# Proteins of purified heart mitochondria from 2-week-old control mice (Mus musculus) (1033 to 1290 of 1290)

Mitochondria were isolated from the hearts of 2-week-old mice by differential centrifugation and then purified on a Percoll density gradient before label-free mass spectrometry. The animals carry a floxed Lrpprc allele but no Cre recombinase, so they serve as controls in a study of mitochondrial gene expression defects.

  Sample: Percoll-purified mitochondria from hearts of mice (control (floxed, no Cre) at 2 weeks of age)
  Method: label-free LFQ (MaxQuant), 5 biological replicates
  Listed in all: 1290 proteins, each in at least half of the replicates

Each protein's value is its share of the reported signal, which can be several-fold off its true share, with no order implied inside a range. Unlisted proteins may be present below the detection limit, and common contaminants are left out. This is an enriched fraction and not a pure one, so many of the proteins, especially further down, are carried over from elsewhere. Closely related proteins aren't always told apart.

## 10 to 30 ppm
ATP-binding cassette sub-family D member 3 (Abcd3) [P55096]: usual location: peroxisome; Aldehyde dehydrogenase family 3 member A2 (Aldh3a2) [P47740]: usual location: membrane and microsome membrane; Annexin A6 (Anxa6) [P14824]: usual location: cytoplasm and melanosome; Copper transport protein ATOX1 (Atox1) [O08997]; Apoptosis regulator BAX (Bax) [Q07813]: usual location: mitochondrion and cytoplasm; BCL2/adenovirus E1B 19 kDa protein-interacting protein 3 (Bnip3) [O55003]: usual location: mitochondrion; 3'(2'),5'-bisphosphate nucleotidase 1 (Bpnt1) [Q9Z0S1]; Coiled-coil-helix-coiled-coil-helix domain-containing protein 5 (Chchd5) [Q9CQP3]: usual location: mitochondrion; Cytochrome c oxidase assembly factor 5 (Coa5) [Q99M07]; Collagen alpha-1(III) chain (Col3a1) [P08121]: usual location: secreted and extracellular space.
Quinone oxidoreductase (Cryz) [P47199]: usual location: cytoplasm; Decorin (Dcn) [P28654]: usual location: secreted and extracellular space; Dehydrogenase/reductase SDR family member 7B (Dhrs7b) [Q99J47]: usual location: endoplasmic reticulum; DnaJ homolog subfamily C member 4 (Dnajc4) [Q9D844]: usual location: membrane; Early endosome antigen 1 (Eea1) [Q8BL66]: usual location: cytoplasm and early endosome membrane; Band 4.1-like protein 2 (Epb41l2) [O70318]: usual location: cytoplasm and cytoskeleton; GTPase Era, mitochondrial (Eral1) [Q9CZU4]: usual location: mitochondrion; Fatty acid-binding protein 5 (Fabp5) [Q05816]: usual location: cytoplasm and nucleus; Guanine nucleotide-binding protein G(I)/G(S)/G(T) subunit beta-1 (Gnb1) [P62874]; Glucose-6-phosphate isomerase (Gpi) [P06745]: usual location: cytoplasm and secreted.
High mobility group protein B2 (Hmgb2) [P30681]: usual location: nucleus and chromosome; LETM1 domain-containing protein 1 (Letmd1) [Q924L1]: usual location: mitochondrion and nucleus; Molybdenum cofactor biosynthesis protein 1 (Mocs1) [Q5RKZ7]; Protein LYRIC (Mtdh) [Q80WJ7]: usual location: endoplasmic reticulum and nucleus; Bifunctional methylenetetrahydrofolate dehydrogenase/cyclohydrolase, mitochondrial (Mthfd2) [P18155]: usual location: mitochondrion; Bifunctional methylenetetrahydrofolate dehydrogenase/cyclohydrolase 2, mitochondrial (Mthfd2l) [D3YZG8]: usual location: mitochondrion; Nebulette (Nebl) [Q0II04]: usual location: cytoplasm; Cytosolic 5'-nucleotidase 3A (Nt5c3a) [Q9D020]: usual location: cytoplasm; OCIA domain-containing protein 2 (Ociad2) [Q9D8W7]: usual location: endosome and mitochondrion; Phosphoglycerate kinase 1 (Pgk1) [P09411]: usual location: cytoplasm and cytosol.
Perilipin-4 (Plin4) [O88492]: usual location: cell membrane and cytoplasm; Serine/threonine-protein phosphatase 2A 65 kDa regulatory subunit A alpha isoform (Ppp2r1a) [Q76MZ3]: usual location: cytoplasm and nucleus; Ras-related protein Rab-5B (Rab5b) [P61021]: usual location: cell membrane and early endosome membrane; Ras-related protein Rap-1b (Rap1b) [Q99JI6]: usual location: cell membrane and cytoplasm; Oligoribonuclease, mitochondrial (Rexo2) [Q9D8S4]: usual location: mitochondrion and cytoplasm; Required for meiotic nuclear division protein 1 homolog (Rmnd1) [Q8CI78]: usual location: mitochondrion; Large ribosomal subunit protein eL39 (Rpl39) [P62892]: usual location: cytoplasm; Small ribosomal subunit protein eS17 (Rps17) [P63276]: usual location: cytoplasm and nucleus; Small ribosomal subunit protein eS25 (Rps25) [P62852]: usual location: cytoplasm; Small ribosomal subunit protein uS7 (Rps5) [P97461]: usual location: cytoplasm and nucleus.
Small ribosomal subunit protein eS6 (Rps6) [P62754]: usual location: cytoplasm and nucleus; Septin-9 (Septin9) [Q80UG5]: usual location: cytoplasm and cytoskeleton; Long-chain fatty acid transport protein 1 (Slc27a1) [Q60714]: usual location: cell membrane and mitochondrion; Histone-lysine N-methyltransferase Smyd1 (Smyd1) [P97443]: usual location: cytoplasm and nucleus; Translocon-associated protein subunit alpha (Ssr1) [Q9CY50]: usual location: endoplasmic reticulum; Transmembrane emp24 domain-containing protein 10 (Tmed10) [Q9D1D4]: usual location: endoplasmic reticulum and Golgi; Transmembrane emp24 domain-containing protein 7 (Tmed7) [E9Q7G1]; Complex I assembly factor TMEM126B, mitochondrial (Tmem126b) [Q9D1R1]: usual location: mitochondrion; Transmembrane protein 14C (Tmem14c) [Q9CQN6]: usual location: mitochondrion; Thymosin beta-4 (Tmsb4x) [P20065]: usual location: cytoplasm and cytoskeleton.
Thioredoxin domain-containing protein 5 (Txndc5) [Q91W90]: usual location: endoplasmic reticulum.

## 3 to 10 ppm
Phosphatidylserine lipase ABHD16A (Abhd16a) [Q9Z1Q2]: usual location: membrane; Protein ABHD18 (Abhd18) [Q8C1A9]: usual location: secreted; Costars family protein ABRACL (Abracl) [Q4KML4]; Acyl-CoA dehydrogenase family member 11 (Acad11) [Q80XL6]: usual location: peroxisome and mitochondrion; Peroxisomal acyl-coenzyme A oxidase 1 (Acox1) [Q9R0H0]: usual location: peroxisome; Acyl-CoA synthetase short-chain family member 3, mitochondrial (Acss3) [Q14DH7]: usual location: mitochondrion; Actin-related protein 2 (Actr2) [P61161]: usual location: cytoplasm and cytoskeleton; 2-aminoethanethiol dioxygenase (Ado) [Q6PDY2]; Inactive ADP-ribosyltransferase ARH2 (Adprhl1) [Q8BGK2]: usual location: cytoplasm and myofibril; Adenylosuccinate synthetase isozyme 1 (Adss1) [P28650]: usual location: cytoplasm and membrane; Protein angel homolog 2 (Angel2) [Q8K1C0]; Aminopeptidase N (Anpep) [P97449]: usual location: cell membrane; Adenine nucleotide translocase lysine N-methyltransferase (Antkmt) [Q501J2]: usual location: mitochondrion; Annexin A11 (Anxa11) [P97384]: usual location: cytoplasm and melanosome; Annexin A5 (Anxa5) [P48036]; Annexin A7 (Anxa7) [Q07076]; AP-2 complex subunit alpha-2 (Ap2a2) [P17427]: usual location: cell membrane and membrane; Apolipoprotein A-II (Apoa2) [P09813]: usual location: secreted; ADP-ribosylation factor 4 (Arf4) [P61750]: usual location: Golgi and membrane; Actin-related protein 2/3 complex subunit 4 (Arpc4) [P59999]: usual location: cytoplasm and cytoskeleton; ATP synthase subunit C lysine N-methyltransferase (Atpsckmt) [Q9D1Z3]: usual location: mitochondrion; Barrier-to-autointegration factor (Banf1) [O54962]: usual location: nucleus and chromosome; Basal cell adhesion molecule (Bcam) [Q9R069]: usual location: cell membrane; D-beta-hydroxybutyrate dehydrogenase, mitochondrial (Bdh1) [Q80XN0]: usual location: mitochondrion; Caldesmon 1 (Cald1) [Q8VCQ8]; Adenylyl cyclase-associated protein 1 (Cap1) [P40124]: usual location: cell membrane; Caveolin-3 (Cav3) [P51637]: usual location: Golgi and cell membrane; Caveolae-associated protein 4 (Cavin4) [A2AMM0]: usual location: cytoplasm and myofibril.
T-complex protein 1 subunit delta (Cct4) [P80315]: usual location: cytoplasm and melanosome; Hematopoietic progenitor cell antigen CD34 (Cd34) [Q64314]: usual location: membrane; Cadherin-13 (Cdh13) [Q9WTR5]: usual location: cell membrane and cytoplasm; Cytochrome c oxidase assembly factor 4 homolog, mitochondrial (COA4) [Q8BT51]: usual location: mitochondrion; Cytochrome c oxidase assembly factor 8 (Coa8) [Q9CQW7]: usual location: mitochondrion; Procollagen galactosyltransferase 1 (Colgalt1) [Q8K297]: usual location: endoplasmic reticulum; Coenzyme Q-binding protein COQ10 homolog B, mitochondrial (Coq10b) [Q3THF9]: usual location: mitochondrion; Atypical kinase COQ8B, mitochondrial (Coq8b) [Q566J8]: usual location: mitochondrion and cytoplasm; Coronin-1C (Coro1c) [Q9WUM4]: usual location: cell membrane and cell projection; Cytochrome c oxidase assembly protein COX16 homolog, mitochondrial (Cox16) [Q9CR63]: usual location: mitochondrion; Cysteine and glycine-rich protein 1 (Csrp1) [P97315]: usual location: nucleus; Catenin alpha-1 (Ctnna1) [P26231]: usual location: cytoplasm and cytoskeleton; Protein CutA (Cuta) [Q9CQ89]; D-2-hydroxyglutarate dehydrogenase, mitochondrial (D2hgdh) [Q8CIM3]: usual location: mitochondrion; Aspartate--tRNA ligase, cytoplasmic (Dars1) [Q922B2]: usual location: cytoplasm; ATP-dependent RNA helicase DDX3X (Ddx3x/D1Pas1) [Q62167]: usual location: cell membrane and nucleus; DnaJ homolog subfamily C member 15 (Dnajc15) [Q78YY6]: usual location: mitochondrion; DNL-type zinc finger protein (Dnlz) [Q9D113]: usual location: mitochondrion; Destrin (Dstn) [Q9R0P5]; Ethylmalonyl-CoA decarboxylase (Echdc1) [Q9D9V3]: usual location: cytoplasm and cytosol; Elongation factor 1-beta (Eef1b) [O70251]; EH domain-containing protein 1 (Ehd1) [Q9WVK4]: usual location: recycling endosome membrane and early endosome membrane; Bifunctional glutamate/proline--tRNA ligase (Eprs1) [Q8CGC7]: usual location: cytoplasm and cytosol; Erlin-2 (Erlin2) [Q8BFZ9]: usual location: endoplasmic reticulum; Endoplasmic reticulum resident protein 29 (Erp29) [P57759]: usual location: endoplasmic reticulum and melanosome; Extended synaptotagmin-1 (Esyt1) [Q3U7R1]: usual location: endoplasmic reticulum and cell membrane; Ezrin (Ezr) [P26040]: usual location: apical cell membrane and cell projection; FAS-associated factor 2 (Faf2) [Q3TDN2]: usual location: cytoplasm and lipid droplet.
Protein FAM185A (Fam185a) [Q7TPD2]; Ferredoxin-2, mitochondrial (Fdx2) [Q9CPW2]: usual location: mitochondrion; Bis(5'-adenosyl)-triphosphatase (Fhit) [O89106]: usual location: cytoplasm and nucleus; Four and a half LIM domains protein 2 (Fhl2) [O70433]: usual location: cytoplasm and nucleus; Flotillin-2 (Flot2) [Q60634]: usual location: cell membrane and membrane; Fructosamine-3-kinase (Fn3k) [Q9ER35]; FUN14 domain-containing protein 1 (Fundc1) [Q9DB70]: usual location: mitochondrion; 2-amino-3-ketobutyrate coenzyme A ligase, mitochondrial (Gcat) [O88986]: usual location: mitochondrion and nucleus; Rab GDP dissociation inhibitor beta (Gdi2) [Q61598]: usual location: cytoplasm and membrane; Golgi integral membrane protein 4 (Golim4) [Q8BXA1]: usual location: Golgi and endosome membrane; Aspartate aminotransferase, cytoplasmic (Got1) [P05201]: usual location: cytoplasm; GTP-binding protein 10 (Gtpbp10) [Q8K013]: usual location: nucleus and nucleolus; Guanylate kinase (Guk1) [Q64520]: usual location: photoreceptor inner segment and cytoplasm; Histone H1.1 (H1-1) [P43275]: usual location: nucleus and chromosome; Histone H1.5 (H1-5) [P43276]: usual location: nucleus and chromosome; Histone H2A type 1-H (H2ac12/H2aj/H2ac15/…) [Q8CGP6]: usual location: nucleus and chromosome; Histone H2A.V (H2az2/H2az1) [Q3THW5]: usual location: nucleus and chromosome; 5'-deoxynucleotidase HDDC2 (Hddc2) [Q3SXD3]; Heme-binding protein 1 (Hebp1) [Q9R257]: usual location: cytoplasm; MTRF1L release factor glutamine methyltransferase (Hemk1) [Q921L7]: usual location: mitochondrion; Non-histone chromosomal protein HMG-17 (Hmgn2) [P09602]: usual location: nucleus and cytoplasm; Heterogeneous nuclear ribonucleoprotein M (Hnrnpm) [Q9D0E1]: usual location: nucleus; Heat shock protein HSP 90-alpha (Hsp90aa1) [P07901]: usual location: nucleus and cytoplasm; Heat shock protein beta-7 (Hspb7) [P35385]: usual location: cytoplasm and nucleus; Hypoxia up-regulated protein 1 (Hyou1) [Q9JKR6]: usual location: endoplasmic reticulum; Insulin-degrading enzyme (Ide) [Q9JHR7]: usual location: cytoplasm and cytosol; Scaffold protein ILK (Ilk) [O55222]: usual location: cell junction and focal adhesion; Mitochondrial inner membrane protease subunit 2 (Immp2l) [Q8BPT6]: usual location: mitochondrion.
Immunity-related GTPase family M protein 1 (Irgm1) [Q60766]: usual location: Golgi and cell membrane; Junctophilin-2 (Jph2) [Q9ET78]: usual location: cell membrane and sarcoplasmic reticulum membrane; Lysosome-associated membrane glycoprotein 1 (Lamp1) [P11438]: usual location: lysosome and endosome membrane; Lysosome-associated membrane glycoprotein 2 (Lamp2) [P17047]: usual location: lysosome and endosome membrane; Probable D-lactate dehydrogenase, mitochondrial (Ldhd) [Q7TNG8]: usual location: mitochondrion; Lipoyl amidotransferase LIPT1, mitochondrial (Lipt1) [Q8VCM4]: usual location: mitochondrion; Protein ERGIC-53 (Lman1) [Q9D0F3]: usual location: endoplasmic reticulum and Golgi; Lamin-B1 (Lmnb1) [P14733]: usual location: nucleus; Mitochondrial assembly of ribosomal large subunit protein 1 (Malsu1) [Q9CWV0]: usual location: mitochondrion; MAP7 domain-containing protein 1 (Map7d1) [A2AJI0]: usual location: cytoplasm and cytoskeleton; Induced myeloid leukemia cell differentiation protein Mcl-1 homolog (Mcl1) [P97287]: usual location: membrane and cytoplasm; NAD-dependent malic enzyme, mitochondrial (Me2) [Q99KE1]: usual location: mitochondrion; Mesoderm-specific transcript protein (Mest) [Q07646]: usual location: endoplasmic reticulum; Ribosome assembly protein METTL17, mitochondrial (Mettl17) [Q3U2U7]: usual location: mitochondrion; Malectin (Mlec) [Q6ZQI3]: usual location: endoplasmic reticulum; rRNA methyltransferase 2, mitochondrial (Mrm2) [Q9CPY0]: usual location: mitochondrion; rRNA methyltransferase 3, mitochondrial (Mrm3) [Q5ND52]: usual location: mitochondrion; 5-taurinomethyluridine-[tRNA] synthase subunit MTO1, mitochondrial (Mto1) [Q923Z3]: usual location: mitochondrion; Peptide chain release factor 1, mitochondrial (Mtrf1) [Q8K126]: usual location: mitochondrion; Mitochondrial translation release factor in rescue (Mtrfr) [Q80VP5]: usual location: mitochondrion; Myosin regulatory light chain 2, atrial isoform (Myl7) [Q9QVP4]; Unconventional myosin-Ic (Myo1c) [Q9WTI7]: usual location: cytoplasm and nucleus; Myozenin-2 (Myoz2) [Q9JJW5]: usual location: cytoplasm and myofibril; Neutral cholesterol ester hydrolase 1 (Nceh1) [Q8BLF1]: usual location: cell membrane and microsome; Nucleolin (Ncl) [P09405]: usual location: nucleus and nucleolus; Ubiquitin-like protein NEDD8 (Nedd8) [P29595]: usual location: nucleus; NIF3-like protein 1 (Nif3l1) [Q9EQ80]: usual location: cytoplasm and nucleus; Protein NipSnap homolog 1 (Nipsnap1) [O55125]: usual location: mitochondrion.
BOS complex subunit NOMO1 (Nomo1) [Q6GQT9]: usual location: endoplasmic reticulum; 5'(3')-deoxyribonucleotidase, mitochondrial (Nt5m) [Q8VCE6]: usual location: mitochondrion; Polyadenylate-binding protein (Pabpc4) [Q91YZ8]; Bifunctional phosphoribosylaminoimidazole carboxylase/phosphoribosylaminoimidazole succinocarboxamide synthetase (Paics) [Q9DCL9]; Programmed cell death 6-interacting protein (Pdcd6ip) [Q9WU78]: usual location: cytoplasm and cytosol; cGMP-dependent 3',5'-cyclic phosphodiesterase (Pde2a) [Q922S4]: usual location: cytoplasm and mitochondrion; All trans-polyprenyl-diphosphate synthase PDSS2 (Pdss2) [Q33DR3]: usual location: mitochondrion; Perilipin-5 (Plin5) [Q8BVZ1]: usual location: lipid droplet and cytoplasm; DNA-directed RNA polymerase, mitochondrial (Polrmt) [Q8BKF1]: usual location: mitochondrion; Protein phosphatase Mn(2+)-dependent 1K (Ppm1k) [Q8BXN7]: usual location: mitochondrion; Serine/threonine-protein phosphatase PP1-beta catalytic subunit (Ppp1cb) [P62141]: usual location: cytoplasm and nucleus; Glucosidase 2 subunit beta (Prkcsh) [O08795]: usual location: endoplasmic reticulum; Prostacyclin synthase (Ptgis) [O35074]: usual location: endoplasmic reticulum; Glutaredoxin-like protein C5orf63 homolog (Q9CWB7); Glutamine--tRNA ligase (Qars1) [Q8BML9]: usual location: cytoplasm and cytosol; Ras-related protein Rab-12 (Rab12) [P35283]: usual location: recycling endosome membrane and lysosome; Ras-related protein Rab-24 (Rab24) [P35290]: usual location: cytoplasm and cytosol; Ras-related protein Rab-35 (Rab35) [Q6PHN9]: usual location: cell membrane and membrane; Ras-related protein Rab-3A (Rab3a) [P63011]: usual location: cytoplasm and cytosol; Ras-related protein Rab-5A (Rab5a) [Q9CQD1]: usual location: cell membrane and early endosome membrane; Ras-related protein Rab-5C (Rab5c) [P35278]: usual location: cell membrane and early endosome membrane; Ras-related protein Rab-8A (Rab8a) [P55258]: usual location: cell membrane and Golgi; Ras-related protein Ral-A (Rala) [P63321]: usual location: cell membrane and cleavage furrow; Putative ribosome-binding factor A, mitochondrial (Rbfa) [Q6P3B9]: usual location: mitochondrion; RCC1-like G exchanging factor-like protein (Rcc1l) [Q9CYF5]: usual location: mitochondrion; Large ribosomal subunit protein uL18 (Rpl5) [P47962]: usual location: cytoplasm and nucleus; Hydroxyacyl-thioester dehydratase type 2 (Rpp14) [J3QMX0]; Small ribosomal subunit protein eS10 (Rps10) [P63325]: usual location: cytoplasm and nucleus.
Small ribosomal subunit protein uS11 (Rps14) [P62264]: usual location: cytoplasm and nucleus; Small ribosomal subunit protein uS19 (Rps15) [P62843]: usual location: cytoplasm; Small ribosomal subunit protein uS8 (Rps15a) [P62245]: usual location: cytoplasm and nucleus; Small ribosomal subunit protein uS12 (Rps23) [P62267]: usual location: cytoplasm and cytosol; Small ribosomal subunit protein eS26 (Rps26) [P62855]: usual location: cytoplasm and cytosol; Small ribosomal subunit protein eS27 (Rps27/Rps27l) [Q6ZWU9]: usual location: cytoplasm and nucleus; Small ribosomal subunit protein eS28 (Rps28) [P62858]: usual location: cytoplasm and cytosol; Pseudouridylate synthase RPUSD4, mitochondrial (Rpusd4) [Q9CWX4]: usual location: mitochondrion and nucleus; Succinate dehydrogenase assembly factor 3, mitochondrial (Sdhaf3) [Q8BQU3]: usual location: mitochondrion; Vesicle-trafficking protein SEC22b (Sec22b) [O08547]: usual location: endoplasmic reticulum and Golgi; Protein transport protein Sec61 subunit alpha isoform 1 (Sec61a1) [P61620]: usual location: endoplasmic reticulum; Protein transport protein Sec61 subunit beta (Sec61b) [Q9CQS8]: usual location: endoplasmic reticulum; Sideroflexin-1 (Sfxn1) [Q99JR1]: usual location: mitochondrion; Monocarboxylate transporter 1 (Slc16a1) [P53986]: usual location: cell membrane and basolateral cell membrane; Mitochondrial ornithine transporter 1 (Slc25a15) [Q9WVD5]: usual location: mitochondrion; Mitochondrial thiamine pyrophosphate carrier (Slc25a19) [Q9DAM5]: usual location: mitochondrion; Solute carrier family 25 member 35 (Slc25a35) [Q5SWT3]: usual location: mitochondrion; Mitochondrial glutathione transporter SLC25A40 (Slc25a40) [Q8BGP6]: usual location: mitochondrion; Sodium/calcium exchanger 1 (Slc8a1) [P70414]: usual location: cell membrane; Sorbin and SH3 domain-containing protein 2 (Sorbs2) [Q3UTJ2]: usual location: cytoplasm and perinuclear region; Signal peptidase complex subunit 2 (Spcs2) [Q9CYN2]: usual location: endoplasmic reticulum; Transgelin (Tagln) [P37804]: usual location: cytoplasm; Tudor and KH domain-containing protein (Tdrkh) [Q80VL1]: usual location: cytoplasm and mitochondrion; Protein-glutamine gamma-glutamyltransferase 2 (Tgm2) [P21981]: usual location: cytoplasm and cytosol; Transmembrane 9 superfamily member 2 (Tm9sf2) [P58021]: usual location: endosome membrane and Golgi; Transmembrane emp24 domain-containing protein 2 (Tmed2) [Q9R0Q3]: usual location: cytoplasmic vesicle membrane and cytoplasmic vesicle; Transmembrane emp24 domain-containing protein 4 (Tmed4) [Q8R1V4]: usual location: endoplasmic reticulum; Trimeric intracellular cation channel type A (Tmem38a) [Q3TMP8]: usual location: sarcoplasmic reticulum membrane and nucleus.
Mitochondrial import receptor subunit TOM6 homolog (Tomm6) [Q9CQN3]: usual location: mitochondrion; Tropomyosin alpha-4 chain (Tpm4) [Q6IRU2]: usual location: cytoplasm and cytoskeleton; Tubulin alpha-1A chain (Tuba1a/Tuba3a) [P68369]: usual location: cytoplasm and cytoskeleton; Tubulin beta-2A chain (Tubb2a/Tubb2b) [Q7TMM9]: usual location: cytoplasm and cytoskeleton; Ubiquitin-conjugating enzyme E2 N (Ube2n) [P61089]: usual location: nucleus and cytoplasm; Mitochondrial brown fat uncoupling protein 1 (Ucp1) [P12242]: usual location: mitochondrion; UTP--glucose-1-phosphate uridylyltransferase (Ugp2) [Q91ZJ5]: usual location: cytoplasm; Vesicle-associated membrane protein-associated protein B (Vapb) [Q9QY76]: usual location: endoplasmic reticulum; 14-3-3 protein beta/alpha (Ywhab) [Q9CQV8]: usual location: cytoplasm and melanosome; 14-3-3 protein theta (Ywhaq) [P68254]: usual location: cytoplasm.

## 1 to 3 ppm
Actin-binding LIM protein 1 (Ablim1) [Q8K4G5]: usual location: cytoplasm and cytoskeleton; Actin-related protein 2/3 complex subunit 2 (Arpc2) [Q9CVB6]: usual location: cytoplasm and cytoskeleton; Actin-related protein 2/3 complex subunit 3 (Arpc3) [Q9JM76]: usual location: cytoplasm and cytoskeleton; Bridging integrator 2 (Bin2) [D3Z6Q9]: usual location: cytoplasm and cell projection; T-complex protein 1 subunit gamma (Cct3) [P80318]: usual location: cytoplasm; Src substrate cortactin (Cttn) [Q60598]: usual location: cytoplasm and cytoskeleton; Probable ATP-dependent RNA helicase DDX28 (Ddx28) [Q9CWT6]: usual location: nucleus and mitochondrion; Cytoplasmic dynein 1 intermediate chain 2 (Dync1i2) [O88487]: usual location: cytoplasm and cytoskeleton; Eukaryotic translation initiation factor 4B (Eif4b) [Q8BGD9]; Neutral alpha-glucosidase AB (Ganab) [Q8BHN3]: usual location: endoplasmic reticulum and Golgi; Integrin alpha-1 (Itga1) [Q3V3R4]: usual location: membrane; Amine oxidase [flavin-containing] A (Maoa) [Q64133]: usual location: mitochondrion; Calcium uptake protein 1, mitochondrial (Micu1) [Q8VCX5]: usual location: mitochondrion; Methionyl-tRNA formyltransferase, mitochondrial (Mtfmt) [Q9D799]: usual location: mitochondrion; C-1-tetrahydrofolate synthase, cytoplasmic (Mthfd1) [Q922D8]: usual location: cytoplasm; 5-formyltetrahydrofolate cyclo-ligase (Mthfs) [Q9D110]: usual location: cytoplasm; Myeloid-associated differentiation marker (Myadm) [O35682]: usual location: membrane; All trans-polyprenyl-diphosphate synthase PDSS1 (Pdss1) [Q33DR2]: usual location: mitochondrion.
NADPH--cytochrome P450 reductase (Por) [P37040]: usual location: endoplasmic reticulum; PRELI domain-containing protein 2 (Prelid2) [Q0VBB0]; Mitochondrial ribonuclease P catalytic subunit (Prorp) [Q8JZY4]: usual location: mitochondrion; Pentatricopeptide repeat-containing protein 1, mitochondrial (Ptcd1) [Q8C2E4]: usual location: mitochondrion; Pyrroline-5-carboxylate reductase 1, mitochondrial (Pycr1) [Q922W5]: usual location: mitochondrion; Reticulocalbin-1 (Rcn1) [Q05186]: usual location: endoplasmic reticulum; Protein S100-A10 (S100a10) [P08207]; Heterogeneous nuclear ribonucleoprotein Q (Syncrip) [Q7TMK9]: usual location: nucleus and nucleoplasm; Talin-2 (Tln2) [Q71LX4]: usual location: cytoplasm and cell junction; Calcium load-activated calcium channel (Tmco1) [Q921L3]: usual location: endoplasmic reticulum and Golgi; Ubiquitin carboxyl-terminal hydrolase 30 (Usp30) [Q3UN04]: usual location: mitochondrion.